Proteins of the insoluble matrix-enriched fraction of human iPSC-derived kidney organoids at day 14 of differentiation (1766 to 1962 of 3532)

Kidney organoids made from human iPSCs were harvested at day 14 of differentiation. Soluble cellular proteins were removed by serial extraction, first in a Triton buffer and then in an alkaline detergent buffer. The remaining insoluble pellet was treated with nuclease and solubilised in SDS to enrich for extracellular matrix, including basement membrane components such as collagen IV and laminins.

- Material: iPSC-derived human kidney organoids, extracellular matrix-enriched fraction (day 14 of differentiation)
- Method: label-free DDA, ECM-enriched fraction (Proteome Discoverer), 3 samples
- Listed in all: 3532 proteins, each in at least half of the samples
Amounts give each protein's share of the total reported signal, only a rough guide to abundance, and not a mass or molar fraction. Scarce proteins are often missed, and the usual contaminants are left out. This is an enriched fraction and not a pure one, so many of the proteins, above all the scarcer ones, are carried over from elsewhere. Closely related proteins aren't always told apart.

1766. RBM47 RNA-binding protein 47: 28 ppm
1767. DCAF7 DDB1- and CUL4-associated factor 7: 28 ppm
1768. SELENBP1 Methanethiol oxidase: 28 ppm
1769. ITGA3 Integrin alpha-3: 28 ppm
1770. RBM17 Splicing factor 45: 27 ppm
1771. GNL2 Nucleolar GTP-binding protein 2: 27 ppm
1772. SCAF1 serine arginine-rich pre-mRNA splicing factor SR-A1, isoform CRA_a: 27 ppm
1773. PBLD Phenazine biosynthesis-like domain-containing protein: 27 ppm
1774. MAPK14 Mitogen-activated protein kinase: 27 ppm
1775. RANBP3 Ran-binding protein 3: 27 ppm
1776. XPNPEP1 Xaa-Pro aminopeptidase 1: 27 ppm
1777. MRPL14 Large ribosomal subunit protein uL14m: 27 ppm
1778. NPM3 Nucleoplasmin-3: 27 ppm
1779. PPIE peptidyl-prolyl cis-trans isomerase: 27 ppm
1780. ZNF462 Zinc finger protein 462: 27 ppm
1781. CD59 CD59 glycoprotein: 27 ppm
1782. TPM1 Tropomyosin alpha-1 chain: 27 ppm
1783. TMEM33: 27 ppm
1784. SPCS1 Signal peptidase complex subunit 1: 27 ppm
1785. RPS6KA3 cDNA FLJ56653, highly similar to Ribosomal protein S6 kinase alpha-3: 27 ppm
1786. FAR1 Fatty acyl-CoA reductase 1: 27 ppm
1787. OPA1 mitochondrial dynamin-like 120 kDa protein: 27 ppm
1788. STAT3 Signal transducer and activator of transcription 3: 27 ppm
1789. MRPL3 cDNA FLJ51883, highly similar to Mitochondrial 39S ribosomal protein L3: 27 ppm
1790. VAMP8 Vesicle-associated membrane protein 8: 27 ppm
1791. AKAP8 A-kinase anchor protein 8: 27 ppm
1792. ACSS3 Acyl-CoA synthetase short-chain family member 3, mitochondrial: 27 ppm
1793. SLC25A20 cDNA FLJ53016, highly similar to Mitochondrial carnitine/acylcarnitine carrier protein: 27 ppm
1794. CBS Cystathionine beta-synthase: 27 ppm
1795. DCTD Deoxycytidylate deaminase: 27 ppm
1796. RRP1 Ribosomal RNA processing protein 1 homolog A: 27 ppm
1797. IFI16 interferon, gamma-inducible protein 16, isoform CRA_a: 27 ppm
1798. TUBG1 Tubulin gamma-1 chain: 27 ppm
1799. POLD2 DNA polymerase delta subunit 2: 27 ppm
1800. SEPHS1 Selenide, water dikinase 1: 27 ppm
1801. GALM Galactose mutarotase: 27 ppm
1802. NDUFV3 cDNA FLJ31479 fis, clone NT2NE2001634, moderately similar to NADH-UBIQUINONE OXIDOREDUCTASE 9 KD SUBUNIT: 26 ppm
1803. PTPA Serine/threonine-protein phosphatase 2A activator: 26 ppm
1804. SPTBN2 Spectrin beta chain, non-erythrocytic 2: 26 ppm
1805. NUP85 Nuclear pore complex protein Nup85: 26 ppm
1806. ARMCX3 Armadillo repeat-containing X-linked protein 3: 26 ppm
1807. USP11 USP11 protein: 26 ppm
1808. SYMPK cDNA FLJ61705, highly similar to Symplekin: 26 ppm
1809. MBD1 cDNA FLJ55972, highly similar to Methyl-CpG-binding domain protein 1: 26 ppm
1810. ILKAP Integrin-linked kinase-associated serine/threonine phosphatase 2C: 26 ppm
1811. H1-2 Histone H1.2: 26 ppm
1812. UTP20 Small subunit processome component 20 homolog: 26 ppm
1813. CNPY2 Protein canopy homolog 2: 26 ppm
1814. ATP2B1 Plasma membrane calcium-transporting ATPase 1: 26 ppm
1815. CYB5B Cytochrome b5 type B: 26 ppm
1816. MAP2K6 Dual specificity mitogen-activated protein kinase kinase 6: 26 ppm
1817. TFIP11 cDNA FLJ58206, highly similar to Tuftelin-interacting protein 11: 26 ppm
1818. ZNF24 zinc finger protein 24 (KOX 17), isoform CRA_b: 26 ppm
1819. GOLIM4 Golgi integral membrane protein 4: 26 ppm
1820. MRPL1 Large ribosomal subunit protein uL1m: 26 ppm
1821. RHOT1 Mitochondrial Rho GTPase 1: 26 ppm
1822. FAM3C Protein FAM3C: 26 ppm
1823. CSNK2B Casein kinase II subunit beta: 26 ppm
1824. NDUFA8 NADH dehydrogenase [ubiquinone] 1 alpha subcomplex subunit 8: 26 ppm
1825. MRPS12 Small ribosomal subunit protein uS12m: 26 ppm
1826. GYS1 glycogen [starch] synthase: 26 ppm
1827. MAP2K1 Dual specificity mitogen-activated protein kinase kinase 1: 26 ppm
1828. PDLIM7 PDZ and LIM domain protein 7: 26 ppm
1829. CD276: 25 ppm
1830. PCYT1A Choline-phosphate cytidylyltransferase A: 25 ppm
1831. TMED5 cDNA FLJ54845, highly similar to Transmembrane emp24 domain-containing protein 5: 25 ppm
1832. DCTN2 dynactin subunit 2: 25 ppm
1833. FGFBP3 Fibroblast growth factor-binding protein 3: 25 ppm
1834. PDLIM1 PDZ and LIM domain protein 1: 25 ppm
1835. SYNE2 Nesprin-2: 25 ppm
1836. POLR2E DNA-directed RNA polymerases I, II, and III subunit RPABC1: 25 ppm
1837. NIFK MKI67 FHA domain-interacting nucleolar phosphoprotein: 25 ppm
1838. GSK3B Glycogen synthase kinase-3 beta: 25 ppm
1839. SEC23IP cDNA FLJ10273 fis, clone HEMBB1001137, highly similar to SEC23-interacting protein: 25 ppm
1840. WDFY1 WD repeat and FYVE domain-containing protein 1: 25 ppm
1841. HMGN5 High mobility group nucleosome-binding domain-containing protein 5: 25 ppm
1842. PYCR2 Pyrroline-5-carboxylate reductase 2: 25 ppm
1843. COL14A1 Collagen alpha-1(XIV) chain: 25 ppm
1844. KDM3B JMJD1B protein: 25 ppm
1845. COPS5 COP9 signalosome complex subunit 5: 25 ppm
1846. CTNNA3 Catenin (Cadherin-associated protein), alpha 3, isoform CRA_a: 25 ppm
1847. MTHFD1L Monofunctional C1-tetrahydrofolate synthase, mitochondrial: 25 ppm
1848. MRPS24 Small ribosomal subunit protein uS3m: 25 ppm
1849. DHCR24 cDNA, FLJ79318, highly similar to 24-dehydrocholesterol reductase: 25 ppm
1850. UBE2K Ubiquitin-conjugating enzyme E2 K: 25 ppm
1851. TFCP2 Alpha-globin transcription factor CP2: 25 ppm
1852. EIF2AK2 EIF2AK2 protein: 25 ppm
1853. NOL7 U3 small nucleolar RNA-associated protein NOL7: 25 ppm
1854. LEFTY1 Left-right determination factor 1: 25 ppm
1855. AIF1L Allograft inflammatory factor 1-like: 25 ppm
1856. TNKS1BP1 182 kDa tankyrase-1-binding protein: 25 ppm
1857. ATP6V1E1 V-type proton ATPase subunit E 1: 25 ppm
1858. IMP4 U3 small nucleolar ribonucleoprotein protein IMP4: 25 ppm
1859. PQBP1 polyglutamine binding protein 1 isoform 2: 25 ppm
1860. SRSF11 Serine/arginine-rich-splicing factor 11: 25 ppm
1861. DDRGK1 DDRGK domain-containing protein 1: 25 ppm
1862. AK1 Adenylate kinase isoenzyme 1: 25 ppm
1863. SRC Proto-oncogene tyrosine-protein kinase Src: 25 ppm
1864. SCAMP2 Secretory carrier-associated membrane protein 2: 25 ppm
1865. COMT Catechol O-methyltransferase: 25 ppm
1866. FUCA2 Plasma alpha-L-fucosidase: 24 ppm
1867. OGT UDP-N-acetylglucosamine--peptide N-acetylglucosaminyltransferase 110 kDa subunit: 24 ppm
1868. BYSL Bystin: 24 ppm
1869. MAZ MAZ protein: 24 ppm
1870. MRPS18B: 24 ppm
1871. GIPC1 PDZ domain-containing protein GIPC1: 24 ppm
1872. SKIC3 Superkiller complex protein 3: 24 ppm
1873. MRPL46 Large ribosomal subunit protein mL46: 24 ppm
1874. BRD2 Bromodomain-containing protein 2: 24 ppm
1875. MRPS2 mitochondrial ribosomal protein S2, isoform CRA_a: 24 ppm
1876. LARP1 La-related protein 1: 24 ppm
1877. EPHX2 Bifunctional epoxide hydrolase 2: 24 ppm
1878. PLGRKT Plasminogen receptor (KT): 24 ppm
1879. IPO9 Importin-9: 24 ppm
1880. DOCK7 Dedicator of cytokinesis protein 7: 24 ppm
1881. ACO1 Cytoplasmic aconitate hydratase: 24 ppm
1882. MTX2 cDNA, FLJ78817, highly similar to Metaxin-2: 24 ppm
1883. FABP3 Fatty acid-binding protein, heart: 24 ppm
1884. EMG1 Ribosomal RNA small subunit methyltransferase NEP1: 24 ppm
1885. PRPF4B cDNA FLJ51417, highly similar to Serine/threonine-protein kinase PRP4 homolog: 24 ppm
1886. UBE2L3 Ubiquitin-conjugating enzyme E2 L3: 24 ppm
1887. FKBP5 Peptidyl-prolyl cis-trans isomerase FKBP5: 24 ppm
1888. COTL1 Coactosin-like protein: 24 ppm
1889. LARP7 La-related protein 7: 24 ppm
1890. FAM120A Constitutive coactivator of PPAR-gamma-like protein 1: 23 ppm
1891. PREP prolyl endopeptidase: 23 ppm
1892. NSA2 Ribosome biogenesis protein NSA2 homolog: 23 ppm
1893. INS Insulin: 23 ppm
1894. BIN1 Myc box-dependent-interacting protein 1: 23 ppm
1895. GPX8 Glutathione peroxidase: 23 ppm
1896. SCRIB protein scribble homolog: 23 ppm
1897. LUC7L Putative RNA-binding protein Luc7-like 1: 23 ppm
1898. DARS2 Aspartate--tRNA ligase, mitochondrial: 23 ppm
1899. MKI67 Proliferation marker protein Ki-67: 23 ppm
1900. AHSA1 Activator of 90 kDa heat shock protein ATPase homolog 1: 23 ppm
1901. CA2 Carbonic anhydrase 2: 23 ppm
1902. TIMM44 Mitochondrial import inner membrane translocase subunit TIM44: 23 ppm
1903. BPNT1 3'(2'),5'-bisphosphate nucleotidase 1: 23 ppm
1904. FBLN2 cDNA FLJ56912, highly similar to Fibulin-2: 23 ppm
1905. NUDT5 ADP-sugar pyrophosphatase: 23 ppm
1906. ATP1B3 Sodium/potassium-transporting ATPase subunit beta-3: 23 ppm
1907. TWF2 Twinfilin-2: 23 ppm
1908. PDE12 2',5'-phosphodiesterase 12: 23 ppm
1909. IPO4 Importin-4: 23 ppm
1910. MPHOSPH10 cDNA FLJ32300 fis, clone PROST2002227, highly similar to U3 small nucleolar ribonucleoprotein protein MPP10: 23 ppm
1911. GTPBP1 GTP binding protein 1, isoform CRA_c: 23 ppm
1912. AP3M1 AP-3 complex subunit mu-1: 23 ppm
1913. RBMXL1: 23 ppm
1914. H6PD GDH/6PGL endoplasmic bifunctional protein: 23 ppm
1915. DIMT1 rRNA adenine N(6)-methyltransferase: 23 ppm
1916. BTF3 Transcription factor BTF3: 23 ppm
1917. RBM15B Putative RNA-binding protein 15B: 23 ppm
1918. NDUFB7 NADH dehydrogenase [ubiquinone] 1 beta subcomplex subunit 7: 23 ppm
1919. LRPAP1 cDNA, FLJ93097, highly similar to Homo sapiens low density lipoprotein receptor-related protein associated protein 1 (LRPAP1), mRNA: 23 ppm
1920. COX6B1 Cytochrome c oxidase subunit 6B1: 23 ppm
1921. DDX52 Probable ATP-dependent RNA helicase DDX52: 23 ppm
1922. SKIV2L Superkiller complex protein 2: 22 ppm
1923. QKI KH domain-containing RNA-binding protein QKI: 22 ppm
1924. MYDGF Myeloid-derived growth factor: 22 ppm
1925. PRKAG1 5'-AMP-activated protein kinase subunit gamma-1: 22 ppm
1926. ADSL adenylosuccinate lyase: 22 ppm
1927. PPP6C Serine/threonine-protein phosphatase 6 catalytic subunit: 22 ppm
1928. CHCHD1 Small ribosomal subunit protein mS37: 22 ppm
1929. NCAPG Non-SMC condensin I complex, subunit G: 22 ppm
1930. CCDC124 Coiled-coil domain-containing protein 124: 22 ppm
1931. STAG2 Uncharacterized protein DKFZp686C21148: 22 ppm
1932. CDC73 Parafibromin: 22 ppm
1933. NAA38 LSM8 homolog, U6 small nuclear RNA associated (S. cerevisiae), isoform CRA_a: 22 ppm
1934. ACTBL2 Beta-actin-like protein 2: 22 ppm
1935. LTBP4 Latent-transforming growth factor beta-binding protein 4: 22 ppm
1936. K7EJH8 Alpha-actinin-4: 22 ppm
1937. NCAPD2 condensin complex subunit 1: 22 ppm
1938. RING1 E3 ubiquitin-protein ligase RING1: 22 ppm
1939. SCUBE3 Signal peptide, CUB and EGF-like domain-containing protein 3: 22 ppm
1940. CHMP2A charged multivesicular body protein 2a: 22 ppm
1941. ZNF768 Zinc finger protein 768: 22 ppm
1942. CERS2 Ceramide synthase 2: 22 ppm
1943. IDH3B Isocitrate dehydrogenase [NAD] subunit beta, mitochondrial: 22 ppm
1944. POLR2C DNA-directed RNA polymerase II subunit RPB3: 22 ppm
1945. TRIP12 E3 ubiquitin-protein ligase TRIP12: 22 ppm
1946. SPARC SPARC: 22 ppm
1947. IDH3G Isocitrate dehydrogenase: 22 ppm
1948. BCAT1 Branched-chain-amino-acid aminotransferase, cytosolic: 22 ppm
1949. GNAS Guanine nucleotide-binding protein G(s) subunit alpha isoforms XLas: 22 ppm
1950. CSNK1A1 Casein kinase I isoform alpha: 22 ppm
1951. UBQLN1 Ubiquilin-1: 22 ppm
1952. SDAD1 cDNA FLJ55367, highly similar to Rattus norvegicus SDA1 domain containing 1 (Sdad1), mRNA: 22 ppm
1953. TKFC Triokinase/FMN cyclase: 22 ppm
1954. PPME1 Protein phosphatase methylesterase 1: 22 ppm
1955. MRPS25 Small ribosomal subunit protein mS25: 22 ppm
1956. MRE11 Double-strand break repair protein MRE11: 22 ppm
1957. GORASP2 cDNA FLJ55810, highly similar to Golgi reassembly-stacking protein 2: 22 ppm
1958. MRPL48 Large ribosomal subunit protein mL48: 21 ppm
1959. NDUFA5 NADH dehydrogenase [ubiquinone] 1 alpha subcomplex subunit 5: 21 ppm
1960. ADPGK ADP-dependent glucokinase: 21 ppm
1961. WDHD1 WD repeat and HMG-box DNA-binding protein 1: 21 ppm
1962. VPS4B Vacuolar protein sorting-associated protein 4B: 21 ppm